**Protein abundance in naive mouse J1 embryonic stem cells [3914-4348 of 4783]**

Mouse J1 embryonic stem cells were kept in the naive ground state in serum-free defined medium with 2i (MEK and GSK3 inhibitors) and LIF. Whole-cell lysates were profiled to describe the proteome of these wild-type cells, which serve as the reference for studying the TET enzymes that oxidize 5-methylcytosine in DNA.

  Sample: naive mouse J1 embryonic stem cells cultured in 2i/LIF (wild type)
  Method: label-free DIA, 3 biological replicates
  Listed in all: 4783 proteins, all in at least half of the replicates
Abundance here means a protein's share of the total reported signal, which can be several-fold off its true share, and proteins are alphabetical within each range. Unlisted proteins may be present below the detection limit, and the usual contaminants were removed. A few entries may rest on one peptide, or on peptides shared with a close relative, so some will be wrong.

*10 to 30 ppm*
4930522L14Rik (RIKEN cDNA 4930522L14 gene) [E9QAG4]; Abcc4 (ATP-binding cassette sub-family C member 4) [E9Q236]; Abcg2 (Broad substrate specificity ATP-binding cassette transporter ABCG2) [Q7TMS5]; Acbd6 (Acyl-CoA-binding domain-containing protein 6) [Q9D061]; Akirin2 (Akirin-2) [B1AXD8]; Akr1b10 (aldose reductase) [D3Z494]; Akr1e2 (1,5-anhydro-D-fructose reductase) [Q9DCT1]; Amacr (Alpha-methylacyl-CoA racemase) [O09174]; Anapc16 (Anaphase-promoting complex subunit 16) [Q9CPV2]; Anapc4 (Anaphase-promoting complex subunit 4) [Q91W96]; Ankrd27 (Ankyrin repeat domain-containing protein 27) [Q3UMR0]; Apaf1 (Apoptotic protease-activating factor 1) [O88879]; Arid2 (AT-rich interactive domain-containing protein 2) [E9Q7E2]; Arid4a (AT-rich interactive domain-containing protein 4A) [F8VPQ2]; Arih2 (E3 ubiquitin-protein ligase ARIH2) [Q9Z1K6]; Arl8a (ADP-ribosylation factor-like protein 8A) [Q8VEH3]; Arl8b (ADP-ribosylation factor-like protein 8B) [Q9CQW2]; Armt1 (Damage-control phosphatase ARMT1) [A6H630]; Arvcf (Splicing regulator ARVCF) [P98203]; Asl (Argininosuccinate lyase) [Q91YI0]; Aspm (Abnormal spindle-like microcephaly-associated protein homolog) [Q8CJ27]; Ate1 (Arginyl-tRNA--protein transferase 1) [Q9Z2A5]; Atf2 (Cyclic AMP-dependent transcription factor ATF-2) [P16951]; Atg13 (Autophagy-related protein 13) [Q91YI1].
Bcap31 (B-cell receptor-associated protein 31) [Q61335]; Bcar1 (Breast cancer anti-estrogen resistance protein 1) [Q61140]; Birc5 (Baculoviral IAP repeat-containing protein 5) [O70201]; Blm (RecQ-like DNA helicase BLM) [O88700]; Brcc3 (Lys-63-specific deubiquitinase BRCC36) [P46737]; Ca2 (Carbonic anhydrase 2) [P00920]; Cab39l (Calcium-binding protein 39-like) [Q9DB16]; Casp9 (Caspase-9) [Q8C3Q9]; Cbs (Cystathionine beta-synthase) [Q91WT9]; Ccdc137 (Coiled-coil domain-containing protein 137) [Q8R0K4]; Ccdc174 (Coiled-coil domain-containing protein 174) [Q3U155]; Ccdc86 (Coiled-coil domain-containing protein 86) [Q9JJ89]; Cdc37l1 (Hsp90 co-chaperone Cdc37-like 1) [Q9CZP7]; Cdc42bpb (Serine/threonine-protein kinase MRCK beta) [Q7TT50]; Cdca3 (Cell division cycle-associated protein 3) [Q99M54]; Cecr2 (Chromatin remodeling regulator CECR2) [E9Q2Z1]; Cenpp (Centromere protein P) [Q9CZ92]; Cenpx (Centromere protein X) [Q8C4X1]; Chd2 (Chromodomain-helicase-DNA-binding protein 2) [E9PZM4]; Chmp4c (Charged multivesicular body protein 4c) [Q9D7F7]; Chp1 (Calcineurin B homologous protein 1) [P61022]; Chtf8 (Chromosome transmission fidelity protein 8 homolog) [P0CG15]; Clasrp (CLK4-associating serine/arginine rich protein) [Q8CFC7]; Cmas (N-acylneuraminate cytidylyltransferase) [Q99KK2].
Cmc1 (COX assembly mitochondrial protein homolog) [Q9CPZ8]; Cog7 (Conserved oligomeric Golgi complex subunit 7) [Q3UM29]; Commd5 (COMM domain-containing protein 5) [Q8R395]; Commd9 (COMM domain-containing protein 9) [Q8K2Q0]; Coq9 (Ubiquinone biosynthesis protein COQ9, mitochondrial) [Q8K1Z0]; Cpt1a (Carnitine O-palmitoyltransferase 1, liver isoform) [P97742]; Cpt2 (Carnitine O-palmitoyltransferase 2, mitochondrial) [P52825]; Crtap (Cartilage-associated protein) [Q9CYD3]; Csnk1e (Casein kinase I isoform epsilon) [Q9JMK2]; Ctu1 (Cytoplasmic tRNA 2-thiolation protein 1) [Q99J10]; Daxx (Death domain-associated protein 6) [Q3UKR0]; Dcp1a (mRNA-decapping enzyme 1A) [Q91YD3]; Dctn5 (Dynactin subunit 5) [Q9QZB9]; Ddhd2 (Triacylglycerol hydrolase DDHD2) [Q80Y98]; Dennd2b (DENN domain-containing protein 2B) [Q924W7]; Dennd4c (DENN domain-containing protein 4C) [A6H8H2]; Depdc7 (DEP domain-containing protein 7) [Q91WS7]; Diablo (Diablo IAP-binding mitochondrial protein) [Q9JIQ3]; Diaph2 (Protein diaphanous homolog 2) [O70566]; Dmap1 (DNA methyltransferase 1-associated protein 1) [Q9JI44]; Dmd (Dystrophin Dp71a) [A2A9Z1]; Dtd2 (D-aminoacyl-tRNA deacylase 2) [Q8BHA3]; Dtnb (Dystrobrevin beta) [O70585]; Dusp3 (Dual specificity protein phosphatase 3) [Q9D7X3].
Dusp9 (Dual specificity protein phosphatase) [Q7TNL7]; Dyrk1a (Dual specificity tyrosine-phosphorylation-regulated kinase 1A) [Q61214]; Eaf1 (ELL-associated factor 1) [Q9D4C5]; Ecd (Protein ecdysoneless homolog) [Q9CS74]; Ect2 (Protein ECT2) [Q07139]; Eef1akmt1 (EEF1A lysine methyltransferase 1) [Q9CY45]; Eloa (Elongin-A) [Q8CB77]; Epb41 (Protein 4.1) [P48193]; Epb41l1 (Band 4.1-like protein 1) [Q9Z2H5]; Epn1 (Epsin-1) [Q80VP1]; Eps8l2 (Epidermal growth factor receptor kinase substrate 8-like protein 2) [Q99K30]; Erlin1 (Erlin-1) [Q91X78]; Espl1 (Separin) [P60330]; Ess2 (Splicing factor ESS-2 homolog) [O70279]; Esyt1 (Extended synaptotagmin-1) [Q3U7R1]; Etfdh (Electron transfer flavoprotein-ubiquinone oxidoreductase, mitochondrial) [Q921G7]; Exoc1 (Exocyst complex component 1) [Q8R3S6]; Exoc5 (Exocyst complex component 5) [Q3TPX4]; Exoc8 (Exocyst complex component 8) [Q6PGF7]; F11r (Junctional adhesion molecule A) [O88792]; Fads2 (Acyl-CoA 6-desaturase) [Q9Z0R9]; Fam118a (Protein FAM118A) [Q91YN1]; Fam91a1 (Protein FAM91A1) [Q3UVG3]; Flnc (Filamin-C) [Q8VHX6].
Gak (Cyclin-G-associated kinase) [Q99KY4]; Galnt2 (Polypeptide N-acetylgalactosaminyltransferase 2) [Q6PB93]; Gemin2 (Gem-associated protein 2) [Q9CQQ4]; Gemin8 (Gem-associated protein 8) [Q8BHE1]; Gla (Alpha-galactosidase A) [P51569]; Gm14305 (Novel KRAB box and zinc finger, C2H2 type domain containing protein) [A2BE23]; Gm17067 (Predicted gene 17067) [E9Q6S4]; Gnai3 (Guanine nucleotide-binding protein G(i) subunit alpha-3) [Q9DC51]; Golga4 (Golgin subfamily A member 4) [Q91VW5]; Golgb1 (Golgin B1) [E9PVZ8]; Gon4l (GON-4-like protein) [Q9DB00]; Gprasp1 (G-protein coupled receptor-associated sorting protein 1) [Q5U4C1]; Gsk3a (Glycogen synthase kinase-3 alpha) [Q2NL51]; Gtf2h5 (General transcription factor IIH subunit 5) [Q8K2X8]; Gtpbp3 (5-taurinomethyluridine-[tRNA] synthase subunit GTPB3, mitochondrial) [Q923K4]; Haus1 (HAUS augmin-like complex subunit 1) [Q8BHX1]; Haus4 (HAUS augmin-like complex subunit 4) [Q8BFT2]; Hax1 (HCLS1-associated protein X-1) [O35387]; Hectd1 (E3 ubiquitin-protein ligase HECTD1) [Q69ZR2]; Helz (Probable helicase with zinc finger domain) [Q6DFV5]; Hira (Protein HIRA) [Q61666]; Hmg20a (High mobility group protein 20A) [Q9DC33]; Hnrnph3 (Heterogeneous nuclear ribonucleoprotein H3) [D3YWT1]; Homer3 (Homer protein homolog 3) [Q99JP6].
Hook2 (Protein Hook homolog 2) [Q7TMK6]; Ino80 (Chromatin-remodeling ATPase INO80) [Q6ZPV2]; Ints2 (Integrator complex subunit 2) [Q80UK8]; Itgav (Integrin alpha-V) [P43406]; Itsn2 (Intersectin-2) [Q9Z0R6]; Kcmf1 (E3 ubiquitin-protein ligase KCMF1) [Q80UY2]; Kdm4c (Lysine-specific demethylase 4C) [Q8VCD7]; Kif20a (Kinesin-like protein KIF20A) [P97329]; Klc1 (Kinesin light chain) [E9Q7C9]; Klc2 (Kinesin light chain) [D3YXZ3]; Klf5 (Krueppel-like factor 5) [Q9Z0Z7]; Kmt2b (Histone-lysine N-methyltransferase 2B) [O08550]; Knstrn (Small kinetochore-associated protein) [Q9D9Z1]; Lamb2 (Laminin subunit beta-2) [Q61292]; Lcor (Ligand dependent nuclear receptor corepressor) [F6RGI3]; Lemd3 (Inner nuclear membrane protein Man1) [Q9WU40]; Lipt1 (Lipoyl amidotransferase LIPT1, mitochondrial) [Q8VCM4]; Lonp2 (Lon protease homolog 2, peroxisomal) [Q9DBN5]; Lrrfip2 (Leucine-rich repeat flightless-interacting protein 2) [Q91WK0]; Maco1 (Macoilin) [Q7TQE6]; Maea (E3 ubiquitin-protein transferase MAEA) [Q4VC33]; Maff (Transcription factor MafF) [O54791]; Map2k3 (Dual specificity mitogen-activated protein kinase kinase 3) [O09110]; Map4k1 (Mitogen-activated protein kinase kinase kinase kinase 1) [P70218].
Mapk8 (Stress-activated protein kinase JNK) [A6P3E4]; Mark3 (MAP/microtubule affinity-regulating kinase 3) [Q03141]; Meaf6 (Chromatin modification-related protein MEAF6) [Q2VPQ9]; Memo1 (Protein MEMO1) [Q91VH6]; Mettl13 (eEF1A lysine and N-terminal methyltransferase) [Q91YR5]; Mfn1 (Mitofusin-1) [Q811U4]; Mia2 (Melanoma inhibitory activity protein 2) [Q91ZV0]; Mier1 (Mesoderm induction early response protein 1) [Q5UAK0]; Mkln1 (Muskelin) [O89050]; Mme (Neprilysin) [Q61391]; Mms19 (MMS19 nucleotide excision repair protein homolog) [Q9D071]; Mob4 (MOB-like protein phocein) [Q6PEB6]; Mogs (Mannosyl-oligosaccharide glucosidase) [Q80UM7]; Mrgbp (MRG/MORF4L-binding protein) [Q9DAT2]; Mrpl32 (Large ribosomal subunit protein bL32m) [Q9DCI9]; Mrps22 (Small ribosomal subunit protein mS22) [Q9CXW2]; Mrps24 (Small ribosomal subunit protein uS3m) [Q9CQV5]; Mrps26 (Small ribosomal subunit protein mS26) [Q80ZS3]; Mterf3 (Transcription termination factor 3, mitochondrial) [Q8R3J4]; Mtrfr (Mitochondrial translation release factor in rescue) [Q80VP5]; Mybl2 (Myb-related protein B) [P48972]; Myo18a (Unconventional myosin-XVIIIa) [Q9JMH9]; Myo9b (Unconventional myosin-IXb) [Q9QY06]; Nanog (Homeobox protein NANOG) [Q80Z64].
Nanp (N-acylneuraminate-9-phosphatase) [Q9CPT3]; Nck1 (SH2/SH3 adapter protein Nck1) [Q99M51]; Ncoa3 (Nuclear receptor coactivator) [A2A468]; Ncoa5 (Nuclear receptor coactivator 5) [Q91W39]; Nfkb1 (Nuclear factor NF-kappa-B p105 subunit) [P25799]; Nid2 (Nidogen-2) [O88322]; Nipsnap2 (Protein NipSnap homolog 2) [O55126]; Nol9 (Polynucleotide 5'-hydroxyl-kinase NOL9) [Q3TZX8]; Nsmce2 (E3 SUMO-protein ligase NSE2) [Q91VT1]; Nsmce3 (Non-structural maintenance of chromosomes element 3 homolog) [Q9CPR8]; Nt5dc2 (5'-nucleotidase domain containing 2) [A0A2I3BR81]; Nudt2 (Bis(5'-nucleosyl)-tetraphosphatase [asymmetrical]) [P56380]; Oas1a (2'-5'-oligoadenylate synthase 1A) [P11928]; Ogfod1 (Prolyl 3-hydroxylase OGFOD1) [Q3U0K8]; Orc5 (Origin recognition complex subunit 5) [Q9WUV0]; Otud7b/Otud7a (OTU domain-containing protein 7B) [B2RUR8]; Pacs1 (Phosphofurin acidic cluster sorting protein 1) [Q8K212]; Parp2 (Poly [ADP-ribose] polymerase 2) [O88554]; Pcf11 (Pre-mRNA cleavage complex 2 protein Pcf11) [G3X9Z4]; Pde6d (Retinal rod rhodopsin-sensitive cGMP 3',5'-cyclic phosphodiesterase subunit delta) [O55057]; Peg3 (Paternally-expressed gene 3 protein) [Q3URU2]; Phactr4 (Phosphatase and actin regulator 4) [Q501J7]; Phaf1 (Phagosome assembly factor 1) [Q922R1]; Phrf1 (PHD and RING finger domain-containing protein 1) [A6H619].
Pigs (GPI-anchor transamidase component PIGS) [Q6PD26]; Pip4k2c (Phosphatidylinositol 5-phosphate 4-kinase type-2 gamma) [Q91XU3]; Pla2g6 (85/88 kDa calcium-independent phospholipase A2) [P97819]; Plbd2 (Putative phospholipase B-like 2) [Q3TCN2]; Plcb4 (1-phosphatidylinositol 4,5-bisphosphate phosphodiesterase) [Q91UZ1]; Plcg1 (1-phosphatidylinositol 4,5-bisphosphate phosphodiesterase gamma-1) [Q62077]; Pogz (Pogo transposable element with ZNF domain) [Q8BZH4]; Pole (DNA polymerase epsilon catalytic subunit A) [Q9WVF7]; Polr3d (DNA-directed RNA polymerase III subunit RPC4) [Q91WD1]; Pom121 (Nuclear envelope pore membrane protein POM 121) [Q8K3Z9]; Ppcs (Phosphopantothenate--cysteine ligase) [Q8VDG5]; Ppil4 (Peptidyl-prolyl cis-trans isomerase-like 4) [Q9CXG3]; Prkcd (Protein kinase C delta type) [P28867]; Prr12 (Proline-rich protein 12) [E9PYL2]; Prxl2b (Prostamide/prostaglandin F synthase) [Q9DB60]; Ptcd1 (Pentatricopeptide repeat-containing protein 1, mitochondrial) [Q8C2E4]; Ptp4a2/Ptp4a1 (Protein tyrosine phosphatase type IVA 2) [O70274]; Q6PIU9 (Uncharacterized protein FLJ45252 homolog); Q80WR5 (UPF0688 protein C1orf174 homolog); Q922M7 (Ashwin); Rap1gds1 (Rap1 GTPase-GDP dissociation stimulator 1) [E9Q912]; Rap2c (Ras-related protein Rap-2c) [Q8BU31]; Rasa1 (Ras GTPase-activating protein 1) [E9PYG6]; Rbm45 (RNA-binding protein 45) [Q8BHN5].
Rbms2 (RNA-binding motif, single-stranded-interacting protein 2) [Q8VC70]; Rcc1l (RCC1-like G exchanging factor-like protein) [Q9CYF5]; Reep6 (Receptor expression-enhancing protein 6) [Q9JM62]; Rexo4 (RNA exonuclease 4) [Q6PAQ4]; Rhog (Rho-related GTP-binding protein RhoG) [P84096]; Rimoc1 (RAB7A-interacting MON1-CCZ1 complex subunit 1) [Q8BR90]; Rnaset2a/Rnaset2b (Ribonuclease T2-A) [C0HKG5]; Rnf17 (RING finger protein 17) [Q99MV7]; Rps19bp1 (Active regulator of SIRT1) [Q8C6B9]; Rreb1 (Ras-responsive element-binding protein 1) [Q3UH06]; Sars2 (Serine--tRNA ligase, mitochondrial) [Q9JJL8]; Scamp1 (Secretory carrier-associated membrane protein 1) [Q8K021]; Sdhaf2 (Succinate dehydrogenase assembly factor 2, mitochondrial) [Q8C6I2]; Sec24a (Protein transport protein Sec24A) [Q3U2P1]; Sec24b (SEC24 homolog B, COPII coat complex component) [Q80ZX0]; Septin6 (Septin-6) [Q9R1T4]; Sgo2a (Shugoshin 2A) [Q7TSY8]; Sh3bgrl (Adapter Sh3bgrl) [Q9JJU8]; Sh3gl3 (Endophilin-A3) [Q62421]; Ska3 (SKA complex subunit 3) [Q8C263]; Slc20a2 (Sodium-dependent phosphate transporter 2) [Q80UP8]; Smad1 (Mothers against decapentaplegic homolog 1) [P70340]; Smap1 (Stromal membrane-associated protein 1) [Q91VZ6]; Snupn (Snurportin-1) [Q80W37].
Snx15 (Sorting nexin-15) [Q91WE1]; Snx17 (Sorting nexin-17) [Q8BVL3]; Snx4 (Sorting nexin-4) [Q91YJ2]; Sox3 (Transcription factor SOX-3) [P53784]; Spart (Spartin) [Q8R1X6]; Spats2 (Spermatogenesis-associated serine-rich protein 2) [Q8K1N4]; Stag1 (Cohesin subunit SA-1) [Q9D3E6]; Stx8 (Syntaxin-8) [O88983]; Taf1 (Transcription initiation factor TFIID subunit 1) [Q80UV9]; Taf10 (Transcription initiation factor TFIID subunit 10) [Q8K0H5]; Taok1 (Serine/threonine-protein kinase TAO1) [Q5F2E8]; Tars2 (Threonine--tRNA ligase, mitochondrial) [Q3UQ84]; Tatdn3 (Putative deoxyribonuclease TATDN3) [Q3U1C6]; Tbc1d22a (TBC1 domain family member 22A) [Q8R5A6]; Tbcc (Tubulin-specific chaperone C) [Q8VCN9]; Tcf20 (Transcription factor 20) [Q9EPQ8]; Tex264 (Testis-expressed protein 264 homolog) [E9Q137]; Tgs1 (Trimethylguanosine synthase) [Q923W1]; Timm10b (Mitochondrial import inner membrane translocase subunit Tim10 B) [Q9WV96]; Tlk2 (Serine/threonine-protein kinase tousled-like 2) [O55047]; Tm9sf3 (Transmembrane 9 superfamily member 3) [Q9ET30]; Tm9sf4 (Transmembrane 9 superfamily member 4) [Q8BH24]; Tmtc3 (Protein O-mannosyl-transferase TMTC3) [Q8BRH0]; Tom1l1 (TOM1-like protein 1) [Q923U0].
Tonsl (Tonsoku-like protein) [Q6NZL6]; Tor1aip1 (Torsin-1A-interacting protein 1) [Q921T2]; Tor1b (Torsin-1B) [Q9ER41]; Trappc12 (Trafficking protein particle complex subunit 12) [Q8K2L8]; Trappc3 (Trafficking protein particle complex subunit 3) [O55013]; Trim27 (Zinc finger protein RFP) [Q62158]; Trio (Triple functional domain protein) [Q0KL02]; Triobp (TRIO and F-actin-binding protein) [Q99KW3]; Trip13 (Pachytene checkpoint protein 2 homolog) [Q3UA06]; Trmt61a (tRNA (adenine(58)-N(1))-methyltransferase catalytic subunit TRMT61A) [Q80XC2]; Tstd3 (Thiosulfate sulfurtransferase/rhodanese-like domain-containing protein 3) [Q9D0B5]; Ttk (Dual specificity protein kinase TTK) [P35761]; Tubgcp2 (Gamma-tubulin complex component 2) [Q921G8]; Ube2e1 (Ubiquitin-conjugating enzyme E2 E1) [P52482]; Ube3c (Ubiquitin-protein ligase E3C) [Q80U95]; Ubr2 (E3 ubiquitin-protein ligase UBR2) [Q6WKZ8]; Ubxn6 (UBX domain-containing protein 6) [Q99PL6]; Ufsp2 (Ufm1-specific protease 2) [Q99K23]; Ulk1 (Serine/threonine-protein kinase ULK1) [O70405]; Utp25 (U3 small nucleolar RNA-associated protein 25 homolog) [Q8BTT6]; Vamp8 (Vesicle-associated membrane protein 8) [O70404]; Vmp1 (Vacuole membrane protein 1) [Q99KU0]; Vps45 (Vacuolar protein sorting-associated protein 45) [P97390]; Wac (WW domain-containing adapter protein with coiled-coil) [Q924H7].
Wbp4 (WW domain-binding protein 4) [Q61048]; Yae1d1 (Yae1 domain containing 1) [A0A1Y7VLX4]; Yeats4 (YEATS domain-containing protein 4) [Q9CR11]; Zfp185 (Zinc finger protein 185) [A2BI37]; Zfp600 (Zinc finger protein 600) [A2A7V0]; Zfp646 (Zinc finger protein 646) [Q6NV66]; Zfp809 (Zinc finger protein 809) [G3X9G7]; Znf106 (Zinc finger protein 106) [O88466]; Znf280c (Zinc finger protein 280C) [Q6P3Y5]; Znf710 (Zinc finger protein 710) [Q3U288]; Znf740 (Zinc finger protein 740) [Q6NZQ6]; Zranb3 (DNA annealing helicase and endonuclease ZRANB3) [Q6NZP1].

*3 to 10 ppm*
1110059E24Rik (Uncharacterized protein C9orf85 homolog) [Q9CQ90]; Abcb7 (Iron-sulfur clusters transporter ABCB7, mitochondrial) [Q61102]; Adar (Double-stranded RNA-specific adenosine deaminase) [Q99MU3]; Agrn (Agrin) [A2ASQ1]; Amd2/Amd1 (S-adenosylmethionine decarboxylase proenzyme 2) [D3Z6H8]; Ankfy1 (Rabankyrin-5) [Q810B6]; Anxa1 (Annexin A1) [P10107]; Arhgap21 (Rho GTPase-activating protein 21) [Q6DFV3].
Arhgap35 (Rho GTPase-activating protein 35) [Q91YM2]; Bap1 (Ubiquitin carboxyl-terminal hydrolase BAP1) [Q99PU7]; Bclaf3 (BCLAF1 and THRAP3 family member 3) [A2AG58]; C2cd5 (C2 domain-containing protein 5) [Q7TPS5]; Ca4 (Carbonic anhydrase 4) [Q64444]; Capn5 (Calpain-5) [O08688]; Ccdc77 (Coiled-coil domain-containing protein 77) [Q9CZH8]; Cdc45 (Cell division control protein 45 homolog) [Q9Z1X9].
Cenps (Centromere protein S) [Q9D084]; Cep120 (Centrosomal protein of 120 kDa) [Q7TSG1]; Chchd6 (MICOS complex subunit Mic25) [Q91VN4]; Cnn2 (Calponin-2) [Q08093]; Cpped1 (Serine/threonine-protein phosphatase CPPED1) [Q8BFS6]; Cwc15 (Spliceosome-associated protein CWC15 homolog) [Q9JHS9]; Cwc22 (Pre-mRNA-splicing factor CWC22 homolog) [Q8C5N3]; Cxxc5 (CXXC-type zinc finger protein 5) [Q91WA4].
Ddrgk1 (DDRGK domain-containing protein 1) [Q80WW9]; Ddx11 (ATP-dependent DNA helicase DDX11) [Q6AXC6]; Ddx28 (Probable ATP-dependent RNA helicase DDX28) [Q9CWT6]; Ddx59 (Probable ATP-dependent RNA helicase DDX59) [Q9DBN9]; Dffa (DNA fragmentation factor subunit alpha) [O54786]; DSCC1 (Sister chromatid cohesion protein DCC1) [Q14AI0]; Dus1l (tRNA-dihydrouridine(16/17) synthase [NAD(P)(+)]-like) [Q8C2P3]; Dusp12 (Dual specificity protein phosphatase 12) [Q9D0T2].
Ehhadh (Peroxisomal bifunctional enzyme) [Q9DBM2]; Erich1 (Glutamate rich 1) [E9PY43]; Erlec1 (Endoplasmic reticulum lectin 1) [Q8VEH8]; Exosc4 (Exosome complex component RRP41) [Q921I9]; Fam8a1 (Family with sequence similarity 8, member A1) [Q3URQ4]; Fanci (Fanconi anemia group I protein homolog) [Q8K368]; Fbxo3 (F-box only protein 3) [Q9DC63]; Fbxo5 (F-box only protein 5) [Q7TSG3].
Fbxw9 (F-box/WD repeat-containing protein 9) [F8VPX2]; Firrm (FIGNL1-interacting regulator of recombination and mitosis) [Q3TQQ9]; Flcn (Folliculin) [Q8QZS3]; Foxd3 (Forkhead box protein D3) [Q61060]; Gm20939 [L7N243]; Gmpr2 (GMP reductase 2) [Q99L27]; Gtf2h4 (General transcription factor IIH subunit 4) [O70422]; Hdac6 (Protein deacetylase HDAC6) [Q9Z2V5].
Hic2 (Hypermethylated in cancer 2 protein) [Q9JLZ6]; Hltf (Helicase-like transcription factor) [Q6PCN7]; Hmg20b (SWI/SNF-related matrix-associated actin-dependent regulator of chromatin subfamily E member 1-related) [Q9Z104]; Ifrd1 (Interferon-related developmental regulator 1) [P19182]; Inppl1 (Phosphatidylinositol 3,4,5-trisphosphate 5-phosphatase 2) [Q6P549]; Ipo8 (Importin-8) [Q7TMY7]; Iqgap3 (IQ motif containing GTPase activating protein 3) [F8VQ29]; Ireb2 (Iron-responsive element-binding protein 2) [Q811J3].
Itpr3 (Inositol 1,4,5-trisphosphate-gated calcium channel ITPR3) [P70227]; Ivd (Isovaleryl-CoA dehydrogenase, mitochondrial) [Q9JHI5]; Katnb1 (Katanin p80 WD40 repeat-containing subunit B1) [Q8BG40]; Kif1a (Kinesin-like protein KIF1A) [P33173]; Kmt2d (Histone-lysine N-methyltransferase 2D) [Q6PDK2]; L3mbtl2 (Lethal(3)malignant brain tumor-like protein 2) [P59178]; Lnpep (Leucyl-cystinyl aminopeptidase) [Q8C129]; Lrba (Lipopolysaccharide-responsive and beige-like anchor protein) [Q9ESE1].
Ltn1 (E3 ubiquitin-protein ligase listerin) [Q6A009]; Map1a (Microtubule-associated protein 1A) [Q9QYR6]; Mcm10 (Protein MCM10 homolog) [Q0VBD2]; Mettl2 (tRNA N(3)-cytidine methyltransferase METTL2) [Q8BMK1]; Mon2 (Protein MON2 homolog) [Q80TL7]; Mpc2 (Mitochondrial pyruvate carrier 2) [Q9D023]; Mroh1 (Maestro heat-like repeat-containing protein family member 1) [E0CZ22]; Mrpl35 (Large ribosomal subunit protein bL35m) [Q9CQL6].
Mtbp (Mdm2-binding protein) [Q8BJS8]; Mtfr1l (Mitochondrial fission regulator 1-like) [Q9CWE0]; Mtmr9 (Myotubularin-related protein 9) [Q9Z2D0]; Nabp2 (SOSS complex subunit B1) [Q8R2Y9]; Nagk (N-acetyl-D-glucosamine kinase) [Q9QZ08]; Nav2 (Neuron navigator 2) [V9GXT3]; Nedd1 (Protein NEDD1) [P33215]; Nes (Nestin) [Q6P5H2].
Nit1 (Deaminated glutathione amidase) [Q8VDK1]; Npat (Protein NPAT) [Q8BMA5]; Npepl1 (Probable aminopeptidase NPEPL1) [Q6NSR8]; Nt5dc1 (5'-nucleotidase domain-containing protein 1) [Q8C5P5]; Nup160 (Nuclear pore complex protein Nup160) [Q9Z0W3]; Osbp (Oxysterol-binding protein 1) [Q3B7Z2]; Pcgf6 (Polycomb group RING finger protein 6) [Q99NA9]; Pex1 (Peroxisomal ATPase PEX1) [Q5BL07].
Pex19 (Peroxisomal biogenesis factor 19) [Q8VCI5]; Phyh (Phytanoyl-CoA dioxygenase, peroxisomal) [O35386]; Pms1 (PMS1 homolog 1, mismatch repair system component) [Q8K119]; Pnkd (Paroxysmal nonkinesiogenic dyskinesia) [A0A0R4J1J1]; Ppfibp1 (Liprin-beta-1) [Q8C8U0]; Ppp1r11 (E3 ubiquitin-protein ligase PPP1R11) [Q8K1L5]; Ptpn12 (Tyrosine-protein phosphatase non-receptor type 12) [P35831]; Pwwp3a (PWWP domain-containing DNA repair factor 3A) [Q6DID5].
Pxn (Paxillin) [Q8VI36]; Rabep2 (Rab GTPase-binding effector protein 2) [Q91WG2]; Rabgap1 (Rab GTPase-activating protein 1) [A2AWA9]; Rbm12b2 (RNA-binding protein 12B-B) [Q66JV4]; Riox1 (Ribosomal oxygenase 1) [Q9JJF3]; Rnf34 (E3 ubiquitin-protein ligase RNF34) [Q99KR6]; Rpl37 (Large ribosomal subunit protein eL37) [Q9D823]; Scaf1 (Splicing factor, arginine/serine-rich 19) [Q5U4C3].
Senp1 (Sentrin-specific protease 1) [P59110]; Slc35f2 (Solute carrier family 35 member F2) [Q7TML3]; Slmap (Sarcolemmal membrane-associated protein) [Q3URD3]; Spp1 (Osteopontin) [P10923]; Srcin1 (SRC kinase signaling inhibitor 1) [B1AQX6]; Strn (Striatin) [O55106]; Tada2a (Transcriptional adapter 2-alpha) [Q8CHV6]; Taf5l (TAF5-like RNA polymerase II p300/CBP-associated factor-associated factor 65 kDa subunit 5L) [Q91WQ5].
Tdrp (Testis development-related protein) [Q8C5P7]; Tfap4 (Activator protein 4) [Q9JIZ5]; Tfb1m (Dimethyladenosine transferase 1, mitochondrial) [Q8JZM0]; Timm50 (Mitochondrial import inner membrane translocase subunit TIM50) [Q9D880]; Tlk1 (Serine/threonine-protein kinase tousled-like 1) [Q8C0V0]; Tp53 (Cellular tumor antigen p53) [P02340]; Tp53bp2 (Apoptosis-stimulating of p53 protein 2) [Q8CG79]; Trim26 (Tripartite motif-containing protein 26) [Q99PN3].
Trp53rka (non-specific serine/threonine protein kinase) [Q5U452]; Trrap (Transformation/transcription domain-associated protein) [A0A1D5RLL4]; Uros (Uroporphyrinogen-III synthase) [P51163]; Usp30 (Ubiquitin carboxyl-terminal hydrolase 30) [Q3UN04]; Usp36 (Ubiquitin carboxyl-terminal hydrolase 36) [B1AQJ2]; Vamp4 (Vesicle-associated membrane protein 4) [O70480]; Vps35l (VPS35 endosomal protein-sorting factor-like) [Q8BWQ6]; Vps53 (Vacuolar protein sorting-associated protein 53 homolog) [Q8CCB4].
Washc4 (WASH complex subunit 4) [Q3UMB9]; Wdr89 (WD repeat-containing protein 89) [Q9D0R9]; Yju2 (Splicing factor YJU2) [Q9D6J3]; Zcchc3 (Zinc finger CCHC domain-containing protein 3) [Q8BPK2]; Zfp97 (Zinc finger protein 97) [E9PZP6]; Zic3 (Zinc finger protein ZIC 3) [Q62521]; Znf318 (Zinc finger protein 318) [Q99PP2].